**PF3D7_1441100, KS1 protein in Plasmodium falciparum [Q8IL59]**

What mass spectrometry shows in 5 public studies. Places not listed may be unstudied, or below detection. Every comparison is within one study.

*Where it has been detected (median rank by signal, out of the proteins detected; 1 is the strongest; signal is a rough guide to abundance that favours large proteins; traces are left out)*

* gametocytes [rank 710 of 4700 (1 study)]
* stage V gametocytes [rank 650 of 2300 (1 study)]
* asexual blood stage (Plasmodium falciparum with Homo sapiens) [rank 2200 of 5900 (1 study)]
* cultured cells [rank 1800 of 3800 (2 studies, 1400 to 2100)]

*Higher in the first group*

* DPL deletion vs wild type, day 9, in Plasmodium falciparum IGP2 gametocytes in cultured human red blood cells: 1.8-fold (n=4)

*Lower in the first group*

* DPL deletion vs wild type, day 12, in Plasmodium falciparum IGP2 gametocytes in cultured human red blood cells: 2.7-fold (n=4)

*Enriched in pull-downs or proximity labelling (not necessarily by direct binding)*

* BDP1-GFP pull-down vs control beads, in GFP-trap pull-downs from nuclear extract of mixed-stage asexual Plasmodium falciparum 3D7 parasites: 4.6-fold (n=4)